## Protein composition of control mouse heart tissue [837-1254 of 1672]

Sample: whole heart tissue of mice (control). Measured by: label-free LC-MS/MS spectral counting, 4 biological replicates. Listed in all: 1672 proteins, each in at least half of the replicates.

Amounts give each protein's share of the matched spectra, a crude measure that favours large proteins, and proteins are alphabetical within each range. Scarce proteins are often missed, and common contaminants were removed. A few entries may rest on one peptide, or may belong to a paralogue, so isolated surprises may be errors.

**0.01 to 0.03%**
Aak1; Aarsd1; Abcb10; Abcf1; Acaa1a; Acot1; Acot2; Acp1; Acss1; Actl6a; Actr1b; Adk; Adprh; Afg3l2; Agk; Agpat1.
Agps; Ahnak2; Ahsg; Ahsp; Akap1; Akr1a1; Anxa3; Ap3d1; Apeh; Apoo; Arcn1; Arfgef2; Arhgap1; Arhgap35; Arhgef7; Armc6.
Arpc4; Atox1; Atp2b4; Atp5c1; Atp5mf; Bckdhb; C1qbp; Cald1; Capn2; Capzb; Ccar1; Ccar2; Ccdc47; Ccdc90b; Cd47; Cdh13.
Cfl2; Chd4; Chordc1; Ckap5; Ckmt2; Clip1; Clpp; Cndp2; Cnn2; Col1a2; Copb2; Cops2; Cops3; Cox6a1; Cpt2; Csde1.
Csrp1; Ctbp1; Cttn; Cyb5a; Dbn1; Ddx17; Ddx39a; Dhfr; Dnaaf5; Dnaja1; Dnaja3; Dnajb11; Dusp3; Ecpas; Ecsit; Eif1.
Eif3d; Eif4a2; Eif5b; Eif6; Elavl1; Elob; Enah; Erlin2; Esyt1; Fabp5; FAM120A; Fdps; Fdxr; Fkbp1a; Fkbp4; Fkbp8.
Flad1; Flii; Fuom; Fus; GFP_Aequorea (victoria (Jellyfish)); Gga1; Gga2; Gja1; Gk; Glod4; Gnai2; Gnaq; Gnas; Golga3; Grcc10; Gstz1.
H1-5; Hars1; Hdac1; Hmgcl; Hnrnpa1; Hnrnpr; Hnrnpul2; Hspa4l; Hspb6; Hspg2; Htra2; Ilf3; Itih2; Itih3; Jpt1; Kcmf1.
Kpna1; Lbh; Lcp1; Ldhc; Lsm2; M6pr; Macrod1; Magoh; Mapre1; Mapre2; Mars1; Mccc2; Mcee; Mcm3; Mcts1; Mest.
Metap2; Mipep; Mob4; Mrpl37; Mrpl39; Mrpl40; Mrpl41; Mrpl46; Mrpl49; Mrpl55; Mrps35; Msi2; Mtif2; Mtpn; Mtrex; Nae1.
Nampt; Naxd; Ncaph; Ndufb3; Ndufc2; Ndufv3; Nes; Nfib; Nfu1; Nln; Nploc4; Nsf; Nt5c3a; Nudt21; Nup155; Nup93.
P4ha1; Pafah1b2; Pald1; Parp1; Pcbp2; Pcca; Pck2; Pdcd6ip; Pdhx; Pdlim1; Pgrmc2; Pigs; Pitpna; Pklr; Pls3; Pmpca.
Pnp; Pnpo; Por; Ppid; Ppif; Ppip5k1; Ppp1r14c; Ppp1r8; Ppp2r2b; Prdx4; Prkag2; Prmt1; Prpf19; Prune1; Psma8; Psmb1.
Psmb6; Psmc6; Psmd14; Psme3; Ptgr2; Ptk7; Ptpn23; Pxn; Rab10; Rab18; Rab3gap2; Rab8a; Ralb; Rap1a; Rap1gds1; Rars1.
Rasip1; Rbbp4; Rbm39; Rbpms; Rcn2; Rilpl1; Rpa3; Rpl10a; Rpl13a; Rpl15; Rpl22; Rpl23; Rpl27; Rpl36; Rpl38; Rpl5.
Rps15; Rps2; Rps24; Rps9; Rras; Rrm1; Rsl1d1; Rtn4ip1; RTRAF; Ruvbl2; S100a11; Sacm1l; Sae1; Sar1a; Sar1b; Sarnp.
Scamp3; Sec24c; Selenbp1; Serpina1b; Serpina1d; Serpinb6; Serpinf1; Sf3a1; Sf3b3; Sh3glb1; Shmt2; Skic8; Slk; Smc1a; Smyd1; Snap23.
Sorbs1; Spag9; Spta1; Srm; Srprb; Ssb; Stat1; Stmn1; Stom; Sub1; Taco1; Tardbp; Tbca; Tfg; Timm23; Tjp1.
Tmed2; Tmem165; Tmem35a; Tmod3; Tom1l2; Tomm40; Tpd52; Tpp2; Tra2b; Tsc22d1; Tsg101; Ube2k; Ube2v1; Ubqln1; Ubqln2; Uchl1.
Upf1; Uqcr10; Vapa; Vps26a; Vwa5a; Wdr1; Yme1l1; Zyx.

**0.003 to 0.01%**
Acp6; Aldh1a2; Alpk3; Alyref; Aprt; Aqp1; Arhgap18; Arhgef40; Arih2; Arl1; Armc1; Atad1; Atp6v1e1; Banf1; Cav3; Cds2; Clta.
Clybl; Copg2; Coq5; Coro1b; Cstf3; Dctpp1; Dmap1; Dnph1; Drg1; Eif3g; Erbin; Erp44; Fam98b; G3bp2; Golph3; Gorasp2; Gpc1.
Gpc4; H1-1; Hbs1l; Hibch; Hnrnpa0; Hspb7; Hspbp1; Igf2bp2; Isoc2a; Klc1; Lamtor3; Lamtor5; Lpl; Lrrc47; Luc7l3; Mapk14; Mapkapk2.
Mfn1; Micos13; Mpv17; Mrps10; Mrrf; Msh6; Mtx2; Ndufb5; Nmt1; Nrbp1; Nrp1; Obsl1; P03987 (Ig gamma-3 chain C region); Pak1; Pdap1; Ppp1r12b; Ppp2r5a.
Prkar2a; Psma2; Psmd4; Rab3ip; Rcc1; Rheb; Rnps1; Rpl10; Rpl11; Rpl14; Rpl24; Rpl27a; Rps21; Rps28; Safb; Sars2; Serpinb9.
Skiv2l; Smtn; Snrnp70; Snw1; Sod2; Srsf1; Stx7; Timm29; Top1; Trnt1; Tsn; Txndc5; Ube2o; Ube2z; Ufm1; Usp7; Vps37c.
Xpnpep3; Yars2; Ybx3; Zmym3.